**wu:fu71h07 Uncharacterized protein LOC570464 precursor, Danio rerio**

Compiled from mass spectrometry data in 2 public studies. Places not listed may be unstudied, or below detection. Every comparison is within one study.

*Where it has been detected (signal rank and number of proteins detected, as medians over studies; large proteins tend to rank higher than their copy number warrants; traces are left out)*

ventricle; #1400 of 5000 (1 study)
atrium; #1500 of 5300 (1 study)
PAC2 cells; #3500 of 6400 (1 study)